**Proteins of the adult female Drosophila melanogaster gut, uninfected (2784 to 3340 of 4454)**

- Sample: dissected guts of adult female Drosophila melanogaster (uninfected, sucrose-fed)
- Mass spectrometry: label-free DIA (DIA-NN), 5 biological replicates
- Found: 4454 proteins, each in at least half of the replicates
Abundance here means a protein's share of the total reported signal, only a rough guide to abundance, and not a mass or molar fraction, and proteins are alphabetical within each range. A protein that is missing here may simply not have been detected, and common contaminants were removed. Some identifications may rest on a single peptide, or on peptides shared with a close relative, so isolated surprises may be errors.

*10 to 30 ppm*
- 4E-T – Eukaryotic translation initiation factor 4E transporter
- Aatf – Protein Aatf
- AC – GH08173p
- ACAT – O-acyltransferase
- Act5C – Actin-5C
- Adck5 – AarF domain containing kinase 5, isoform A
- Adf1 – Transcription factor Adf-1
- Adk2 – Adenosine kinase
- Ag5r2 – Antigen 5-related 2
- Agxt – Alanine--glyoxylate aminotransferase
- Alg1 – ALG1, chitobiosyldiphosphodolichol beta-mannosyltransferase
- alpha-Est10 – Carboxylic ester hydrolase
- alpha-Est4 – Alpha-Esterase-4
- anne – Cation-transporting ATPase
- anon-AE003828.1 – 5-hydroxyisourate hydrolase
- anon-EST:Posey113 – LD13611p
- anon-WO0118547.426 – LD38634p
- anon-WO0140519.112 – Peptidase S1 domain-containing protein
- anon-WO0140519.48 – 10 kDa heat shock protein, mitochondrial
- anon-WO0172774.118 – LD21662p
- anon-WO0172774.58 – LD47970p
- Anp32a – Acidic leucine-rich nuclear phosphoprotein 32 family member A
- AnxB11 – Annexin B11
- aPKC – Atypical protein kinase C
- AQP – Aquaporin
- Ar7 – FI19917p1
- Arc2 – Activity-regulated cytoskeleton associated protein 2
- Arlr – Endoribonuclease Arlr
- Asap – ArfGAP with SH3 domain, ANK repeat and PH domain-containing protein
- Ask1 – Apoptotic signal-regulating kinase 1, isoform C
- Ate1 – Arginyl-tRNA--protein transferase 1
- Atg5 – Autophagy protein 5
- BcDNA:GH07466 – Uncharacterized protein, isoform D
- BcDNA:RE30049 – RE30049p
- BEST:GM10035 – Uncharacterized protein, isoform C
- Bet5 – Trafficking protein particle complex subunit
- BG:DS00797.2 – Glucose-6-phosphate 1-epimerase
- Bin1 – Histone deacetylase complex subunit SAP18
- Bka – Bekka
- Bre1 – E3 ubiquitin-protein ligase Bre1
- Bruce – BIR repeat containing ubiquitin-conjugating enzyme, isoform B
- Bx42 – Puff-specific protein Bx42
- c12.1 – Protein CWC15 homolog
- Caf1-55 – Chromatin assembly factor 1 p55 subunit
- CAH2 – Carbonic anhydrase 2, isoform A
- CAH7 – Carbonic anhydrase
- CalpB – Calpain-B
- Caper – Caper, isoform A
- CCG31673 – Glyoxylate reductase/hydroxypyruvate reductase
- Cchl – Holocytochrome c-type synthase
- Ccm3 – Cerebral cavernous malformation 3
- Cdk12 – Cyclin-dependent kinase 12
- CG-6428 – Asparaginase
- CG10982 – Uncharacterized protein, isoform B
- CG11005 – LD44221p
- CG11837 – Probable dimethyladenosine transferase
- CG14286 – UPF0488 protein CG14286
- cg15011 – LD05244p
- CG15612 – Uncharacterized protein, isoform B
- CG17014 – LD01461p
- cg17026 – Inositol-1-monophosphatase
- CG17486 – Asparagine synthetase domain-containing protein CG17486
- CG17683 – Probable cytosolic Fe-S cluster assembly factor CG17683
- CG1785 – Ribosome biogenesis protein NOP53
- CG2061 – LanC-like protein 3 homolog
- CG2200 – Probable alpha-aspartyl dipeptidase
- CG2396 – FI03455p
- CG2811 – Putative gamma-glutamylcyclotransferase CG2811
- CG30279 – GH11358p
- CG33187 – Uncharacterized protein, isoform B
- cg4266 – Insulator su(Hw) mRNA adaptor, isoform B
- CG4364 – Pescadillo homolog
- CG4953 – Probable trafficking protein particle complex subunit 13 homolog
- CG5340 – LD12611p
- CG5412 – Esterase CG5412
- CG6183 – GH09427p
- CG6263 – Phospholipid-transporting ATPase
- CG6316 – LD47413p
- CG7218 – Protein TAPT1 homolog
- cg7903 – Uncharacterized protein, isoform A
- CG8611 – Probable ATP-dependent RNA helicase CG8611
- cg9143 – RNA helicase
- CG9286 – Protein BCCIP homolog
- CG9393 – Metaxin-1 homolog
- CG9776 – Zinc finger matrin-type protein CG9776
- CG9798 – Elongation of very long chain fatty acids protein
- CG9853 – Golgi to ER traffic protein 4 homolog
- CG9890 – Zinc finger protein 277
- CHMP2B – Charged multivesicular body protein 2b
- Chpf – Hexosyltransferase
- CkIIbeta – Casein kinase II subunit beta
- CLIP-190 – Restin homolog
- cN-IIIB – 7-methylguanosine phosphate-specific 5'-nucleotidase
- Coa7 – Cytochrome c oxidase assembly factor 7 homolog
- Cog2 – Conserved oligomeric Golgi complex subunit 2
- Cog8 – Conserved oligomeric Golgi complex subunit 8
- Coq4 – Ubiquinone biosynthesis protein COQ4 homolog, mitochondrial
- Coq7 – 5-demethoxyubiquinone hydroxylase, mitochondrial
- Cox11 – Cytochrome c oxidase assembly protein COX11, mitochondrial
- COX7B – RH19679p
- crol – CROL ALPHA
- CSN1b – COP9 signalosome complex subunit 1b
- CSN4 – COP9 signalosome complex subunit 4
- CT21241 – FI21454p1
- Ctr9 – Ctr9, isoform A
- Cyp12b2 – Probable cytochrome P450 12b2, mitochondrial
- Cyp12e1 – Probable cytochrome P450 12e1, mitochondrial
- Cyp318a1 – Probable cytochrome P450 318a1
- Cyp4p2 – Probable cytochrome P450 4p2
- Cyp6a18 – Probable cytochrome P450 6a18
- Cyp9h1 – Probable cytochrome P450 9h1
- Cyt-b5-r – Cytochrome b5-related protein
- DEF8 – Differentially expressed in FDCP 8 homolog
- Dmac2 – Distal membrane arm assembly component 2
- DmCG9981 – Phospholipid-transporting ATPase
- DmelL2 – FI01825p
- Dmel\CG10062 – FXNA-like protease
- Dmel\CG10139 – GH05836p
- Dmel\CG10194 – GH04973p
- Dmel\CG10343 – GM16226p
- Dmel\CG10418 – U6 snRNA-associated Sm-like protein LSm2
- Dmel\CG10505 – Uncharacterized protein
- Dmel\CG10560 – GH11066p
- Dmel\CG10903 – 18S rRNA (guanine-N(7))-methyltransferase
- Dmel\CG11095 – LP09908p
- Dmel\CG1146 – GH12037p
- Dmel\CG11679 – GM02445p
- Dmel\CG11710 – Uncharacterized protein, isoform B
- Dmel\CG12121 – RE59932p
- Dmel\CG1227 – non-specific serine/threonine protein kinase
- Dmel\CG12301 – LD31322p
- Dmel\CG12325 – LD10780p
- Dmel\CG12576 – RE18169p
- Dmel\CG12608 – LD30439p
- Dmel\CG1271 – Putative glycerol kinase 5
- Dmel\CG12795 – LD41381p
- Dmel\CG12848 – IP05433p
- Dmel\CG12883 – IP04131p
- Dmel\CG12945 – FI11941p
- Dmel\CG12963 – Uncharacterized protein, isoform G
- Dmel\CG13014 – RE09848p
- Dmel\CG13126 – RE01590p
- Dmel\CG13901 – Protein DPCD
- Dmel\CG14450 – RE67859p
- Dmel\CG14777 – IP10007p
- Dmel\CG15019 – GEO12024p1
- Dmel\CG1513 – Oxysterol-binding protein
- Dmel\CG15343 – Pyridoxal 5'-phosphate synthase
- Dmel\CG15773 – Uncharacterized protein, isoform A
- Dmel\CG1622 – Pre-mRNA-splicing factor 38
- Dmel\CG1628 – Uncharacterized protein, isoform B
- Dmel\CG16995 – FI16842p1
- Dmel\CG17271 – Uncharacterized protein, isoform A
- Dmel\CG1737 – FI19420p1
- Dmel\CG17475 – Uncharacterized protein, isoform A
- Dmel\CG17776 – GEO10196p1
- Dmel\CG17930 – LP08815p
- Dmel\CG18324 – Uncharacterized protein, isoform B
- Dmel\CG18528 – RE57978p
- Dmel\CG1888 – RE61424p
- Dmel\CG2003 – Putative inorganic phosphate cotransporter
- Dmel\CG2059 – sn-1-specific diacylglycerol lipase ABHD11
- Dmel\CG2091 – m7GpppX diphosphatase
- Dmel\CG2519 – LD36006p
- Dmel\CG2924 – LD28546p
- Dmel\CG2972 – RNA-binding protein NOB1
- Dmel\CG3061 – RH07106p
- Dmel\CG3163 – LD24355p
- Dmel\CG31676 – Protein quiver
- Dmel\CG32054 – Major facilitator superfamily (MFS) profile domain-containing protein
- Dmel\CG32278 – GH26392p
- Dmel\CG33217 – RE15216p
- Dmel\CG33510 – CHK domain-containing protein
- Dmel\CG34150 – Complex III assembly factor LYRM7
- Dmel\CG3652 – Protein YIPF
- Dmel\CG3662 – Integral membrane protein 2
- Dmel\CG3808 – tRNA (uracil(54)-C(5))-methyltransferase
- Dmel\CG42307 – GH15104p1
- Dmel\CG42672 – Ankyrin repeat-rich membrane spanning, isoform P
- Dmel\CG4408 – Zinc carboxypeptidase A 1
- Dmel\CG4658 – RE10231p
- Dmel\CG4849 – 116 kDa U5 small nuclear ribonucleoprotein component
- Dmel\CG4957 – Transcriptional regulatory protein
- Dmel\CG5080 – LD34147p
- Dmel\CG5114 – Uncharacterized protein, isoform B
- Dmel\CG5131 – Mitochondrial inner membrane protease ATP23
- Dmel\CG5541 – RE23381p
- Dmel\CG5555 – BRCA1-associated protein
- Dmel\CG5608 – Protein VAC14 homolog
- Dmel\CG6218 – N-acetyl-D-glucosamine kinase
- Dmel\CG6225 – RE14195p
- Dmel\CG6283 – RE56633p
- Dmel\CG6321 – LD15494p
- Dmel\CG6329 – Protein quiver
- Dmel\CG6337 – RE20049p
- Dmel\CG6602 – Uncharacterized protein
- Dmel\CG6733 – N-acyl-aliphatic-L-amino acid amidohydrolase
- Dmel\CG6769 – LD10434p
- Dmel\CG6834 – FI23918p1
- Dmel\CG6962 – LD28817p
- Dmel\CG7084 – RH23644p
- Dmel\CG7133 – DnaJ homolog subfamily B member 9
- Dmel\CG7536 – LD30826p
- Dmel\CG7600 – Protein FAM91A1
- Dmel\CG7791 – Peptidase_M3 domain-containing protein
- Dmel\CG7881 – Putative inorganic phosphate cotransporter
- Dmel\CG7943 – SD08549p
- Dmel\CG8298 – Glycerol kinase
- Dmel\CG8441 – LD38910p
- Dmel\CG8460 – Chitinase domain-containing protein 1
- Dmel\CG8531 – LD27406p
- Dmel\CG8578 – LD07988p
- Dmel\CG8646 – RE14504p
- Dmel\CG8728 – Mitochondrial-processing peptidase subunit alpha
- Dmel\CG8925 – Uncharacterized protein, isoform A
- Dmel\CG8952 – Peptidase S1 domain-containing protein
- Dmel\CG9171 – RE67001p
- Dmel\CG9259 – IP12580p1
- Dmel\CG9344 – U6 snRNA-associated Sm-like protein LSm6
- Dmel\CG9360 – RH17287p
- Dmel\CG9667 – RE31520p
- Dmel\CG9684 – Veneno
- Dmel\CG9799 – WD repeat-containing protein 55 homolog
- DmP29 – LD24657p
- DmRH27 – RNA helicase
- Dmtn – Dementin, isoform H
- dnc – 3',5'-cyclic-AMP phosphodiesterase, isoform I
- dnd – ADP-ribosylation factor-like protein 3
- dome – Cytokine receptor
- dor – Vacuolar protein sorting-associated protein 18 homolog
- dpa – DNA replication licensing factor MCM4
- Dph2 – 2-(3-amino-3-carboxypropyl)histidine synthase subunit 2
- Dpit47 – DNA polymerase interacting tetratricopeptide repeat-containing, protein of 47 kDa
- Dpm3 – Dolichol-phosphate mannosyltransferase subunit 3
- Dtd – D-aminoacyl-tRNA deacylase
- ebi – F-box-like/WD repeat-containing protein ebi
- EG:100G10.1 – EG:100G10.1 protein
- EG:171E4.4 – GEO08311p1
- EG:39E1.2 – Protein KTI12 homolog
- EG:8D8.4 – EG:8D8.4 protein
- EG:BACR7A4.13 – EG:BACR7A4.13 protein
- egl – Egalitarian, isoform B
- Eglp2 – Entomoglyceroporin 2, isoform C
- eIF2D – Eukaryotic translation initiation factor 2D
- EloB – Elongin B
- Elp1 – Elongator complex protein 1
- EMC10 – ER membrane protein complex subunit 10
- emei – Emei
- emp – Epithelial membrane protein, isoform B
- Eps-15 – Epidermal growth factor receptor pathway substrate clone 15, isoform A
- exd – Homeobox protein extradenticle
- fab1 – Putative 1-phosphatidylinositol 3-phosphate 5-kinase
- Fdx2 – Adrenodoxin-like protein 2, mitochondrial
- Fibp – Fibp, isoform K
- FIG4 – FIG4 phosphoinositide 5-phosphatase
- Fip1 – Pre-mRNA 3'-end-processing factor FIP1
- Flad1 – FAD synthase
- flw – Serine/threonine-protein phosphatase beta isoform
- fmt – Fiery mountain, isoform D
- Fntb – Protein farnesyltransferase subunit beta
- FucTC – Alpha-(1,3)-fucosyltransferase C
- GAPcenA – GTPase activating protein and centrosome-associated, isoform B
- Gba1a – Glucosylceramidase
- GCC185 – FI04457p
- gce – Germ cell-expressed bHLH-PAS, isoform C
- GCS1 – Mannosyl-oligosaccharide glucosidase
- GILT1 – GILT-like protein 1
- Gle1 – mRNA export factor Gle1
- Gli – FI18641p1
- GluRS-m – Probable glutamate--tRNA ligase, mitochondrial
- GM130 – Golgi matrix protein 130 kD
- GMF – Glia maturation factor
- GNBP-like – CG12780 protein
- Gnf1 – Replication factor C subunit 1
- Golgin245 – Golgin-245
- Gos28 – Golgi SNAP receptor complex member 1
- GramD1B – GRAM domain containing 1B, isoform E
- Grx5 – Glutaredoxin-related protein 5, mitochondrial
- GstO2 – Glutathione S transferase O2, isoform A
- Gyf – GIGYF family protein Gyf
- Hacd2 – Very-long-chain (3R)-3-hydroxyacyl-CoA dehydratase
- Hao – FMN hydroxy acid dehydrogenase domain-containing protein
- HBS1 – Protein HBS1
- Hcf – Host cell factor
- HDAC6 – Histone deacetylase 6, isoform G
- Heatr1 – HEAT repeat-containing protein 1 homolog
- Herc4 – HECT and RLD domain containing E3 ubiquitin ligase 4, isoform C
- Hmgcl – Hydroxymethylglutaryl-CoA lyase
- Hmgs – Hydroxymethylglutaryl-CoA synthase
- hook – Protein hook
- HP1c – Heterochromatin protein 1c
- HSP20 – NudC domain-containing protein 1
- Ibf1 – Insulator binding factor 1, isoform A
- ics – Icarus, isoform A
- Idgf2 – Chitinase-like protein Idgf2
- IM33 – Immune induced molecule 33, isoform A
- Ipk2 – Kinase
- iPLA2-VIA – Phospholipase A(2)
- Irk2 – Inwardly rectifying potassium channel 2, isoform D
- Itgbn – Integrin beta-nu
- Jabba – Jabba, isoform C
- Jhbp7 – Juvenile hormone binding protein 7
- Kap-alpha1 – Importin subunit alpha
- kay – Transcription factor kayak, isoforms A/B/F
- Kcmf1 – E3 ubiquitin-protein ligase Kcmf1
- KdelR – ER lumen protein-retaining receptor
- Klp31E – Kinesin-like protein at 31E, isoform A
- Ku80 – ATP-dependent DNA helicase II subunit 2
- l(1)G0020 – RNA cytidine acetyltransferase
- l(2)05287 – FI12406p
- l(2)34Fd – Nucleolar protein 10
- l(2)k01209 – Uridine kinase
- l(3)72Dn – Lethal (3) 72Dn, isoform B
- l(3)76BDm – FI18195p1
- l(3)neo7 – U6 snRNA-associated Sm-like protein LSm8
- Lamtor2 – Ragulator complex protein LAMTOR2 homolog
- Lamtor4 – Ragulator complex protein LAMTOR4 homolog
- Larp7 – La-related protein 7
- LBR – Lamin-B receptor
- Lk6 – non-specific serine/threonine protein kinase
- LKRSDH – Lysine ketoglutarate reductase/saccharopine dehydrogenase, isoform A
- LP05416 – CG7916 protein
- LSm1 – U6 snRNA-associated Sm-like protein LSm1
- lsn – Vacuolar-sorting protein SNF8
- Lsp1alpha/Lsp1beta – Larval serum protein 1 alpha chain
- mahe – RNA helicase
- mahj – Protein mahjong
- mat1 – ATP synthase subunit C lysine N-methyltransferase
- MBD-like – Methyl-CpG binding domain protein-like, isoform C
- mbo – Nuclear pore complex protein Nup88
- Mcm3 – DNA replication licensing factor Mcm3
- Mekk1 – Mekk1, isoform B
- MESK2 – GH09802p
- mex1 – Protein midgut expression 1
- mfrn – Mitoferrin
- MFS1 – Major facilitator superfamily transporter 1
- Mical – [F-actin]-monooxygenase Mical
- mio – GATOR2 complex protein Mio
- Mipp2 – Multiple inositol polyphosphate phosphatase 1
- mle – Dosage compensation regulator mle
- mmy – UDP-N-acetylglucosamine diphosphorylase
- Mocs1 – Molybdenum cofactor biosynthesis protein 1
- mop – Myopic
- Mpc1 – Mitochondrial pyruvate carrier 1
- MRG15 – NuA4 complex subunit EAF3 homolog
- Mrp4 – Multidrug resistance protein 4
- mRpL18 – Large ribosomal subunit protein uL18m
- mRpL33 – Large ribosomal subunit protein bL33m
- mRpL39 – Large ribosomal subunit protein mL39
- mRpL41 – Large ribosomal subunit protein mL41
- mRpL42 – Mitochondrial ribosomal protein L42, isoform A
- mRpL46 – 39S ribosomal protein L46, mitochondrial
- mRpS23 – Mitochondrial ribosomal protein S23
- mRpS24 – Small ribosomal subunit protein uS3m
- mRpS25 – Small ribosomal subunit protein mS25
- mRpS29 – Small ribosomal subunit protein mS29
- mRpS35 – LD06441p
- mRpS7 – Small ribosomal subunit protein uS7m
- Mtx2 – LD33138p
- Muc11A – Mucin 11A
- mxt – Eukaryotic translation initiation factor 4E-binding protein Mextli
- MYPT-75D – LD46604p
- Mys45A – Protein SDA1 homolog
- Nab2 – Zinc finger CCCH domain-containing protein 14
- NADK – NAD(+) kinase
- nahoda – GH04942p
- NaPi-T – Na[+]-dependent inorganic phosphate cotransporter, isoform A
- Naprt – Nicotinate phosphoribosyltransferase
- NC2alpha – Negative cofactor 2alpha
- ND-13A – NADH dehydrogenase [ubiquinone] iron-sulfur protein 6, mitochondrial
- ND-ASHI – NADH dehydrogenase [ubiquinone] 1 beta subcomplex subunit 8, mitochondrial
- Nelf-A – Negative elongation factor A
- nemy – No extended memory, isoform A
- Nep1 – Neprilysin-1
- Nep5 – Neprilysin 5, isoform D
- Nepl18 – Neprilysin-like 18
- Noc1 – Nucleolar complex protein 1
- Noc2 – Nucleolar complex protein 2
- Not3 – CCR4-NOT transcription complex subunit 3, isoform A
- Npc2g – Niemann-Pick type C-2g, isoform A
- nsl1 – Non-specific lethal 1, isoform M
- Nubpl – Iron-sulfur cluster transfer protein Nubpl
- Nup107 – Nuclear pore complex protein Nup107
- Nup37 – Nucleoporin Nup37
- Nup44A – Nucleoporin seh1
- Oatp58Db – Solute carrier organic anion transporter family member
- Oatp58Dc – Solute carrier organic anion transporter family member
- Obp83cd – Odorant-binding protein 83cd
- Ocrl – Phosphoinositide 5-phosphatase
- Oga – O-GlcNAcase
- Orct – Organic cation transporter protein
- orion – LD24308p
- osa – Trithorax group protein osa
- Ote – Otefin
- OtopLb – GH01206p
- p115 – General vesicular transport factor p115
- p47 – NSFL1 cofactor p47
- Paip1 – SD01637p
- Pal2 – Peptidyl-alpha-hydroxyglycine alpha-amidating lyase 2
- PAPLA1 – LD21067p
- Patronin – Patronin
- Pax – Paxillin
- Pde1c – Dual specificity calcium/calmodulin-dependent 3',5'-cyclic nucleotide phosphodiesterase 1
- Pdk – [Pyruvate dehydrogenase (acetyl-transferring)] kinase, mitochondrial
- Pdk1 – 3-phosphoinositide-dependent protein kinase 1
- Pdpr – FI22513p1
- PDZ-GEF – Dizzy isoform AII
- Pect – Ethanolamine-phosphate cytidylyltransferase
- pelo – Protein pelota
- Pex1 – Peroxin-1
- Pex6 – Peroxin 6, isoform D
- Pfdn2 – Probable prefoldin subunit 2
- Pgant4 – N-acetylgalactosaminyltransferase 4
- PGAP1 – GPI inositol-deacylase
- PGRP-SB1 – Peptidoglycan-recognition protein SB1
- Phyhd1 – Uncharacterized protein
- PIG-G – GPI ethanolamine phosphate transferase 2
- PIG-K – Putative GPI-anchor transamidase
- pit – Probable ATP-dependent RNA helicase pitchoune
- pita – Zinc finger protein pita
- Pnn – Pinin, isoform B
- Polr1B – DNA-directed RNA polymerase I subunit RPA2
- Polr2K – DNA-directed RNA polymerases I, II, and III subunit RPABC4
- Pp4-19C – Serine/threonine-protein phosphatase 4 catalytic subunit
- PPO2 – Phenoloxidase 2
- PpV – Serine/threonine-protein phosphatase 6 catalytic subunit
- Prp31 – U4/U6 small nuclear ribonucleoprotein Prp31
- Prp40 – LD24714p
- Prp5 – RNA helicase
- pths – ATP-dependent RNA helicase DDX47
- Ptpa – Serine/threonine-protein phosphatase 2A activator
- Ptpmeg2 – Tyrosine-protein phosphatase non-receptor type 9
- pzg – LD15904p
- Q9VXA9 – RE04047p
- Qsox1 – Sulfhydryl oxidase
- RagC-D – GH16429p
- Ranbp21 – LD26789p
- RanGAP – Ran GTPase-activating protein
- raptor – Raptor, isoform B
- rb – AP-3 complex subunit beta
- Rb97D – Ribonucleoprotein RB97D
- rdgBbeta – Cytoplasmic phosphatidylinositol transfer protein 1
- Rep – Rab proteins geranylgeranyltransferase component A
- Rexo5 – LD29573p
- RhoGEF2 – Rho guanine nucleotide exchange factor 2, isoform D
- ric8a – Chaperone Ric-8
- Rip11 – Rab11 interacting protein, isoform A
- RNaseZ – Ribonuclease Z, mitochondrial
- RnrS – Ribonucleoside-diphosphate reductase subunit M2
- Roc1a – RING-box protein 1A
- Roe1 – GrpE protein homolog, mitochondrial
- Rpe – Ribulose-phosphate 3-epimerase
- RpL34b – 60S ribosomal protein L34
- Rpt4R – AT06668p
- Rrp4 – Ribosomal RNA-processing protein 4
- Rrp45 – Exosome complex component RRP45
- Rtc1 – Probable RNA 3'-terminal phosphate cyclase-like protein
- RtcB – RNA-splicing ligase RtcB homolog
- Rtn4ip1 – NAD(P)H oxidoreductase RTN4IP1, mitochondrial
- rudhira – Breast carcinoma-amplified sequence 3 homolog
- S6k – Ribosomal protein S6 kinase
- Sarm – NAD(+) hydrolase sarm1
- scny – Ubiquitin carboxyl-terminal hydrolase 36
- Scp2 – Calcium-binding protein
- Sec6 – Exocyst complex component 3
- Sems – Seminase
- Septin2 – Septin-2
- SF1 – Branchpoint-bridging protein
- Sgt – LD24721p
- sicily – NADH dehydrogenase (ubiquinone) complex I, assembly factor 6 homolog
- Sirt4 – NAD-dependent protein deacylase Sirt4
- SkpA – GEO01111p1
- slgA – Proline dehydrogenase 1, mitochondrial
- Slimp – Serine--tRNA synthetase-like protein Slimp
- SLIRP2 – GEO11133p1
- Smr – Smrter, isoform G
- Sms – Spermine synthase, isoform D
- snama – Something that sticks like glue, isoform A
- Socs44A – LP02169p
- Sou – GH10162p
- sowah – Sosondowah, isoform G
- spag – RNA polymerase II-associated protein 3
- SpdS – Spermidine synthase, isoform A
- Sph242 – Phenoloxidase-activating factor 2
- Spn – Spinophilin, isoform J
- Spn42Dc – Serpin 42Dc, isoform A
- Spn43Ab – FI01422p
- Sptr – Sepiapterin reductase
- Srrm234 – Serine-arginine repetitive matrix 2/3/4, isoform F
- stc – Protein shuttle craft
- stmA – Protein EFR3 homolog cmp44E
- Strica – DREAM
- su(f) – Protein suppressor of forked
- superdeath – Aminopeptidase
- Suv3 – ATP-dependent RNA helicase SUV3 homolog, mitochondrial
- svr – Carboxypeptidase D
- Swip-1 – EF-hand domain-containing protein D2 homolog
- Sxl – Protein sex-lethal
- syd – JNK-interacting protein 3
- Sym – Symplekin
- T3dh – Probable hydroxyacid-oxoacid transhydrogenase, mitochondrial
- Takl2 – Mitogen-activated protein kinase kinase kinase
- Tao – Serine/threonine-protein kinase Tao
- Tbc1d8-9 – GH16847p
- Tcs5 – Non-specific serine/threonine protein kinase
- Tes – Testin
- Tgt – Queuine tRNA-ribosyltransferase catalytic subunit
- tho2 – THO complex subunit 2
- Timm29 – RE03721p
- Tmem63 – Mechanosensitive cation channel Tmem63
- tmn – RE20510p
- Tnpo – Transportin-1
- Tnpo-SR – Transportin-3
- Torsin – Torsin-like protein
- Tpc1 – Mitochondrial thiamine pyrophosphate carrier
- Tpst – Protein-tyrosine sulfotransferase
- trc – Serine/threonine-protein kinase tricornered
- Tret1 – Trehalose transporter 1
- Trm1 – tRNA (guanine(26)-N(2))-dimethyltransferase
- TSG101 – Tumor suppressor protein 101
- Tsp42Ea – Tetraspanin
- Tsp42Ei – Tetraspanin
- Uaf1 – WD repeat-containing protein 48 homolog
- UbcE2H – Ubiquitin-conjugating enzyme E2 H
- UbcE2M – Nedd8-conjugating enzyme UbcE2M
- Ube4A – Ubiquitin conjugation factor E4 A
- Ube4B – Ubiquitin conjugation factor E4 B
- Ubr3 – E3 ubiquitin-protein ligase Ubr3
- Ufm1 – Ubiquitin-fold modifier 1
- Ufsp2 – Probable Ufm1-specific protease 2
- Ugt301D1 – UDP-glucuronosyltransferase
- Ugt37A1 – UDP-glycosyltransferase family 37 member A1
- Ugt49B1 – UDP-glucuronosyltransferase
- uif – Uninflatable, isoform C
- Unc50 – Protein unc-50 homolog
- Upf1 – Regulator of nonsense transcripts 1 homolog
- Upf2 – RE04053p
- Uqcc1 – Ubiquinol-cytochrome c reductase complex assembly factor 1
- Uros1 – Uroporphyrinogen-III synthase
- Use1 – Vesicle transport protein USE1
- Usp39 – Ubiquitin carboxyl-terminal hydrolase 39
- vari – FI17352p1
- Vav – Protein vav
- Vps16A – Vacuolar protein sorting-associated protein 16 homolog
- Vps28 – Vacuolar protein sorting-associated protein 28 homolog
- Vps39 – Vacuolar protein sorting-associated protein 39 homolog
- Wdr37 – WD repeat-containing protein 37
- wds – Protein will die slowly
- Whamy – WHAMM and JMY related, isoform B
- wmd – Serine-threonine kinase receptor-associated protein
- Wnk – Serine/threonine-protein kinase Wnk
- Ype – Protein yippee
- ytr – U4/U6.U5 small nuclear ribonucleoprotein 27 kDa protein
- Zip48C – CG13189 protein
- Zmynd10 – Zinc finger MYND domain-containing protein 10 homolog
- ZnT49B – Zinc transporter 9
- Zpr1 – Zinc finger protein ZPR1